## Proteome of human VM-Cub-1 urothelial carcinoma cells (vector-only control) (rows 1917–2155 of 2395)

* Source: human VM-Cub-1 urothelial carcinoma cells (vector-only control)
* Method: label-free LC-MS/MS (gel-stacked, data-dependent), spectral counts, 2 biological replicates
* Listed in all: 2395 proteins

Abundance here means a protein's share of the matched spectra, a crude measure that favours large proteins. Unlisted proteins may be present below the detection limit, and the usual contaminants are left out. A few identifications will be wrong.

rank	gene name	protein name	amount (ppm)	detected in
1917	SLC4A1AP	Kanadaptin	120	2/2
1918	AP3M1	AP-3 complex subunit mu-1	120	2/2
1919	MAPK1	Mitogen-activated protein kinase 1	120	2/2
1920	GAK	Cyclin-G-associated kinase	120	2/2
1921	ATP6V1C1	V-type proton ATPase subunit C 1	120	2/2
1922	FKBP3	Peptidyl-prolyl cis-trans isomerase FKBP3	120	2/2
1923	PTCD1	Pentatricopeptide repeat-containing protein 1, mitochondrial	120	2/2
1924	ACOT1	Acyl-coenzyme A thioesterase 1	120	2/2
1925	OS9	Protein OS-9	120	2/2
1926	ADSL	Adenylosuccinate lyase	120	2/2
1927	EXOSC3	Exosome complex component RRP40	120	2/2
1928	VPS29	Vacuolar protein sorting-associated protein 29	120	2/2
1929	LRRC8C	Volume-regulated anion channel subunit LRRC8C	120	2/2
1930	MMP14	Matrix metalloproteinase-14	120	2/2
1931	BCKDHA	2-oxoisovalerate dehydrogenase subunit alpha, mitochondrial	120	2/2
1932	MEMO1	Protein MEMO1	120	2/2
1933	PNO1	RNA-binding protein PNO1	120	2/2
1934	SLC44A1	Choline transporter-like protein 1	120	2/2
1935	ABCB7	Iron-sulfur clusters transporter ABCB7, mitochondrial	120	2/2
1936	CAB39	Calcium-binding protein 39	120	2/2
1937	SMARCD1	SWI/SNF-related matrix-associated actin-dependent regulator of chromatin subfamily D member 1	120	2/2
1938	SUCLG1	Succinate--CoA ligase [ADP/GDP-forming] subunit alpha, mitochondrial	120	2/2
1939	ERAP1	Endoplasmic reticulum aminopeptidase 1	120	2/2
1940	MRPS34	Small ribosomal subunit protein mS34	120	2/2
1941	QRSL1	Glutamyl-tRNA(Gln) amidotransferase subunit A, mitochondrial	120	2/2
1942	STMN1	Stathmin	120	2/2
1943	GNPDA1	Glucosamine-6-phosphate deaminase 1	120	2/2
1944	NT5DC2	5'-nucleotidase domain-containing protein 2	120	2/2
1945	NECTIN1	Nectin-1	120	2/2
1946	IGF2BP3	Insulin-like growth factor 2 mRNA-binding protein 3	120	2/2
1947	HMOX1	Heme oxygenase 1	120	2/2
1948	ERMP1	Endoplasmic reticulum metallopeptidase 1	120	2/2
1949	WASF2	Actin-binding protein WASF2	120	2/2
1950	ARL8B	ADP-ribosylation factor-like protein 8B	120	2/2
1951	SCFD2	Sec1 family domain-containing protein 2	120	2/2
1952	CDK2	Cyclin-dependent kinase 2	120	2/2
1953	STXBP2	Syntaxin-binding protein 2	120	2/2
1954	TPP1	Tripeptidyl-peptidase 1	120	2/2
1955	ENAH	Protein enabled homolog	120	2/2
1956	COASY	Bifunctional coenzyme A synthase	120	2/2
1957	CHID1	Chitinase domain-containing protein 1	120	2/2
1958	PTDSS1	Phosphatidylserine synthase 1	120	2/2
1959	NDUFA12	NADH dehydrogenase [ubiquinone] 1 alpha subcomplex subunit 12	120	2/2
1960	DTYMK	Thymidylate kinase	120	2/2
1961	TIMMDC1	Complex I assembly factor TIMMDC1, mitochondrial	120	2/2
1962	CRYBG1	Beta/gamma crystallin domain-containing protein 1	120	2/2
1963	MSH2	DNA mismatch repair protein Msh2	120	2/2
1964	PRKAR1A	cAMP-dependent protein kinase type I-alpha regulatory subunit	120	2/2
1965	TERF2	Telomeric repeat-binding factor 2	120	2/2
1966	MTARC1	Mitochondrial amidoxime-reducing component 1	120	2/2
1967	LYAR	Cell growth-regulating nucleolar protein	120	2/2
1968	STX8	Syntaxin-8	120	2/2
1969	SEL1L	Protein sel-1 homolog 1	120	2/2
1970	SART1	U4/U6.U5 tri-snRNP-associated protein 1	120	2/2
1971	SEC63	Translocation protein SEC63 homolog	120	2/2
1972	IDE	Insulin-degrading enzyme	120	2/2
1973	FANCD2	Fanconi anemia group D2 protein	120	2/2
1974	SUPV3L1	ATP-dependent RNA helicase SUPV3L1, mitochondrial	120	2/2
1975	RNPS1	RNA-binding protein with serine-rich domain 1	120	2/2
1976	ARHGEF2	Rho guanine nucleotide exchange factor 2	120	2/2
1977	GCLC	Glutamate--cysteine ligase catalytic subunit	120	2/2
1978	MRPS28	Small ribosomal subunit protein bS1m	120	2/2
1979	PML	Protein PML	120	2/2
1980	NUP43	Nucleoporin Nup43	120	2/2
1981	UBLCP1	Ubiquitin-like domain-containing CTD phosphatase 1	120	2/2
1982	ACO1	Cytoplasmic aconitate hydratase	120	2/2
1983	DPF2	Zinc finger protein ubi-d4	120	2/2
1984	UPF2	Regulator of nonsense transcripts 2	120	2/2
1985	ERLIN1	Erlin-1	120	2/2
1986	RPL27	Large ribosomal subunit protein eL27	120	2/2
1987	PRPS2	Ribose-phosphate pyrophosphokinase 2	120	2/2
1988	TMED4	Transmembrane emp24 domain-containing protein 4	120	2/2
1989	H1-4	Histone H1.4	120	2/2
1990	STAT6	Signal transducer and activator of transcription 6	120	2/2
1991	AGK	Acylglycerol kinase, mitochondrial	120	2/2
1992	MYO18A	Unconventional myosin-XVIIIa	120	2/2
1993	ZC3H14	Zinc finger CCCH domain-containing protein 14	120	2/2
1994	MON2	Protein MON2 homolog	120	2/2
1995	RTCB	RNA-splicing ligase RtcB homolog	120	2/2
1996	PRP4K	Serine/threonine-protein kinase PRP4 homolog	120	2/2
1997	DAD1	Dolichyl-diphosphooligosaccharide--protein glycosyltransferase subunit DAD1	120	2/2
1998	SPATS2L	SPATS2-like protein	120	2/2
1999	UBE2I	SUMO-conjugating enzyme UBC9	120	2/2
2000	MRPS30	Large ribosomal subunit protein mL65	120	2/2
2001	MIA3	Transport and Golgi organization protein 1 homolog	120	2/2
2002	DDX19A	ATP-dependent RNA helicase DDX19A	120	2/2
2003	TXNDC17	Thioredoxin domain-containing protein 17	120	2/2
2004	COIL	Coilin	120	2/2
2005	EHHADH	Peroxisomal bifunctional enzyme	120	2/2
2006	IDH3G	Isocitrate dehydrogenase [NAD] subunit gamma, mitochondrial	120	2/2
2007	SLC12A2	Solute carrier family 12 member 2	120	2/2
2008	MRPL58	Large ribosomal subunit protein mL62	120	2/2
2009	DDX50	ATP-dependent RNA helicase DDX50	120	2/2
2010	ABHD11	sn-1-specific diacylglycerol lipase ABHD11	120	2/2
2011	GTPBP10	GTP-binding protein 10	120	2/2
2012	CHAMP1	Chromosome alignment-maintaining phosphoprotein 1	120	2/2
2013	PCYT1A	Choline-phosphate cytidylyltransferase A	120	2/2
2014	IQGAP3	Ras GTPase-activating-like protein IQGAP3	120	2/2
2015	SP100	Nuclear autoantigen Sp-100	120	2/2
2016	MRPS18B	Small ribosomal subunit protein mS40	120	2/2
2017	TEFM	Transcription elongation factor, mitochondrial	120	1/2
2018	PEX14	Peroxisomal membrane protein PEX14	120	1/2
2019	EPS15L1	Epidermal growth factor receptor substrate 15-like 1	120	1/2
2020	NBN	Nibrin	120	1/2
2021	FABP5	Fatty acid-binding protein 5	120	1/2
2022	STX12	Syntaxin-12	120	1/2
2023	BMS1	Ribosome biogenesis protein BMS1 homolog	93	1/2
2024	GTPBP3	5-taurinomethyluridine-[tRNA] synthase subunit GTPB3, mitochondrial	93	1/2
2025	DAXX	Death domain-associated protein 6	93	1/2
2026	SHCBP1	SHC SH2 domain-binding protein 1	93	1/2
2027	UBE4A	Ubiquitin conjugation factor E4 A	93	1/2
2028	COX20	Cytochrome c oxidase assembly protein COX20, mitochondrial	93	1/2
2029	PAIP1	Polyadenylate-binding protein-interacting protein 1	93	1/2
2030	SGPL1	Sphingosine-1-phosphate lyase 1	93	1/2
2031	PARS2	Probable proline--tRNA ligase, mitochondrial	91	2/2
2032	ECE1	Endothelin-converting enzyme 1	91	2/2
2033	ITPRIP	Inositol 1,4,5-trisphosphate receptor-interacting protein	91	2/2
2034	ARMC1	Armadillo repeat-containing protein 1	91	2/2
2035	ZC3H4	Zinc finger CCCH domain-containing protein 4	91	2/2
2036	CERS6	Ceramide synthase 6	91	2/2
2037	TFAM	Transcription factor A, mitochondrial	91	2/2
2038	SCAMP2	Secretory carrier-associated membrane protein 2	91	2/2
2039	VRK2	Serine/threonine-protein kinase VRK2	91	2/2
2040	RRAS2	Ras-related protein R-Ras2	91	2/2
2041	DAG1	Dystroglycan 1	91	2/2
2042	ACOT8	Acyl-coenzyme A thioesterase 8	91	2/2
2043	GTF2H3	General transcription factor IIH subunit 3	91	2/2
2044	IRF6	Interferon regulatory factor 6	91	2/2
2045	BRD4	Bromodomain-containing protein 4	91	2/2
2046	DCAF7	DDB1- and CUL4-associated factor 7	91	2/2
2047	CCNH	Cyclin-H	91	2/2
2048	ILKAP	Integrin-linked kinase-associated serine/threonine phosphatase 2C	91	2/2
2049	VASP	Vasodilator-stimulated phosphoprotein	91	2/2
2050	RAB3GAP2	Rab3 GTPase-activating protein non-catalytic subunit	91	2/2
2051	SLC30A7	Zinc transporter 7	91	2/2
2052	GPATCH4	G patch domain-containing protein 4	91	2/2
2053	GOLIM4	Golgi integral membrane protein 4	91	2/2
2054	PDLIM7	PDZ and LIM domain protein 7	91	2/2
2055	VPS4B	Vacuolar protein sorting-associated protein 4B	91	2/2
2056	SH3GLB1	Endophilin-B1	91	2/2
2057	NADK2	NAD kinase 2, mitochondrial	91	2/2
2058	HGS	Hepatocyte growth factor-regulated tyrosine kinase substrate	91	2/2
2059	RAB27A	Ras-related protein Rab-27A	91	2/2
2060	RRP1B	Ribosomal RNA processing protein 1 homolog B	91	2/2
2061	ISY1	Pre-mRNA-splicing factor ISY1 homolog	91	2/2
2062	MRPS17	Small ribosomal subunit protein uS17m	91	2/2
2063	MAP2K2	Dual specificity mitogen-activated protein kinase kinase 2	91	2/2
2064	ATRN	Attractin	91	2/2
2065	COG8	Conserved oligomeric Golgi complex subunit 8	91	2/2
2066	NUDT9	ADP-ribose pyrophosphatase, mitochondrial	91	2/2
2067	OGA	Protein O-GlcNAcase	91	2/2
2068	MIX23	Protein MIX23	91	2/2
2069	SIGMAR1	Sigma non-opioid intracellular receptor 1	91	2/2
2070	GNL1	Guanine nucleotide-binding protein-like 1	91	2/2
2071	SLC20A2	Sodium-dependent phosphate transporter 2	91	2/2
2072	EEF1E1	Eukaryotic translation elongation factor 1 epsilon-1	91	2/2
2073	SCAMP1	Secretory carrier-associated membrane protein 1	91	2/2
2074	SARG	Specifically androgen-regulated gene protein	91	2/2
2075	PRC1	Protein regulator of cytokinesis 1	91	2/2
2076	ALDH16A1	Aldehyde dehydrogenase family 16 member A1	91	2/2
2077	PRKACA	cAMP-dependent protein kinase catalytic subunit alpha	91	2/2
2078	ENDOD1	Endonuclease domain-containing 1 protein	91	2/2
2079	IPO11	Importin-11	91	2/2
2080	MRPS16	Small ribosomal subunit protein bS16m	91	2/2
2081	CIT	Citron Rho-interacting kinase	91	2/2
2082	ABCC4	ATP-binding cassette sub-family C member 4	91	2/2
2083	ITM2B	Integral membrane protein 2B	91	2/2
2084	ERLEC1	Endoplasmic reticulum lectin 1	91	2/2
2085	PPM1G	Protein phosphatase 1G	91	2/2
2086	RPS28	Small ribosomal subunit protein eS28	91	2/2
2087	EIF2B5	Translation initiation factor eIF2B subunit epsilon	91	2/2
2088	ATR	Serine/threonine-protein kinase ATR	91	2/2
2089	GORASP2	Golgi reassembly-stacking protein 2	91	2/2
2090	ABCB10	ATP-binding cassette sub-family B member 10, mitochondrial	91	2/2
2091	MFSD10	Major facilitator superfamily domain-containing protein 10	91	2/2
2092	HTATIP2	Protein HTATIP2	91	2/2
2093	MYO19	Unconventional myosin-XIX	91	2/2
2094	IFI35	Interferon-induced 35 kDa protein	91	2/2
2095	ATXN2	Ataxin-2	91	2/2
2096	KEAP1	Kelch-like ECH-associated protein 1	91	2/2
2097	SLC38A1	Sodium-coupled neutral amino acid symporter 1	91	2/2
2098	MAP4K4	Mitogen-activated protein kinase kinase kinase kinase 4	91	2/2
2099	PARN	Poly(A)-specific ribonuclease PARN	91	2/2
2100	EIF2B4	Translation initiation factor eIF2B subunit delta	91	2/2
2101	SMARCD2	SWI/SNF-related matrix-associated actin-dependent regulator of chromatin subfamily D member 2	91	2/2
2102	HECTD1	E3 ubiquitin-protein ligase HECTD1	91	2/2
2103	NDUFS6	NADH dehydrogenase [ubiquinone] iron-sulfur protein 6, mitochondrial	91	2/2
2104	ABCA3	Phospholipid-transporting ATPase ABCA3	91	2/2
2105	PPP1R10	Serine/threonine-protein phosphatase 1 regulatory subunit 10	91	2/2
2106	ROBO1	Roundabout homolog 1	91	2/2
2107	NAA50	N-alpha-acetyltransferase 50	91	2/2
2108	SLC16A7	Monocarboxylate transporter 2	91	2/2
2109	LRRC47	Leucine-rich repeat-containing protein 47	91	2/2
2110	GLT8D1	Glycosyltransferase 8 domain-containing protein 1	91	2/2
2111	EPHB2	Ephrin type-B receptor 2	91	2/2
2112	NUCB2	Nucleobindin-2	91	2/2
2113	SCAI	Protein SCAI	91	2/2
2114	MAGEA10	Melanoma-associated antigen 10	91	2/2
2115	MOV10	Helicase MOV-10	91	2/2
2116	NDUFB10	NADH dehydrogenase [ubiquinone] 1 beta subcomplex subunit 10	91	2/2
2117	SYNJ2BP	Synaptojanin-2-binding protein	91	2/2
2118	LPCAT3	Lysophospholipid acyltransferase 5	91	2/2
2119	JAG2	Protein jagged-2	91	2/2
2120	STAG2	Cohesin subunit SA-2	91	2/2
2121	WDR18	WD repeat-containing protein 18	91	2/2
2122	ELOB	Elongin-B	91	2/2
2123	FAM98A	Protein FAM98A	91	2/2
2124	DDX24	ATP-dependent RNA helicase DDX24	91	2/2
2125	APP	Amyloid-beta precursor protein	91	2/2
2126	ZNF280C	Zinc finger protein 280C	91	2/2
2127	MAGEB2	Melanoma-associated antigen B2	91	2/2
2128	PICALM	Phosphatidylinositol-binding clathrin assembly protein	91	2/2
2129	SEC62	Translocation protein SEC62	91	2/2
2130	IGSF8	Immunoglobulin superfamily member 8	91	2/2
2131	ELP3	Elongator complex protein 3	91	2/2
2132	PTBP3	Polypyrimidine tract-binding protein 3	91	2/2
2133	TOR1AIP2	Torsin-1A-interacting protein 2	91	2/2
2134	UNC13D	Protein unc-13 homolog D	91	2/2
2135	ISOC2	Isochorismatase domain-containing protein 2	91	2/2
2136	BMI1	Polycomb complex protein BMI-1	91	2/2
2137	WLS	Protein wntless homolog	91	2/2
2138	SFXN3	Sideroflexin-3	91	2/2
2139	FKBP9	Peptidyl-prolyl cis-trans isomerase FKBP9	91	2/2
2140	NDUFAF3	NADH dehydrogenase [ubiquinone] 1 alpha subcomplex assembly factor 3	91	2/2
2141	RETSAT	All-trans-retinol 13,14-reductase	91	2/2
2142	DDX54	ATP-dependent RNA helicase DDX54	91	2/2
2143	VTA1	Vacuolar protein sorting-associated protein VTA1 homolog	91	2/2
2144	AXL	Tyrosine-protein kinase receptor UFO	91	2/2
2145	TMEM214	Transmembrane protein 214	91	2/2
2146	UBE2K	Ubiquitin-conjugating enzyme E2 K	91	2/2
2147	WDFY1	WD repeat and FYVE domain-containing protein 1	91	2/2
2148	ACTB	Actin, cytoplasmic 1	91	2/2
2149	TRMT1	tRNA (guanine(26)-N(2))-dimethyltransferase	91	2/2
2150	ATP5F1D	ATP synthase F(1) complex subunit delta, mitochondrial	91	2/2
2151	MISP	Mitotic interactor and substrate of PLK1	91	2/2
2152	FAT1	Protocadherin Fat 1	91	2/2
2153	GTPBP4	GTP-binding protein 4	91	2/2
2154	CDKN2A	Cyclin-dependent kinase inhibitor 2A	91	2/2
2155	OTULIN	Ubiquitin thioesterase otulin	91	2/2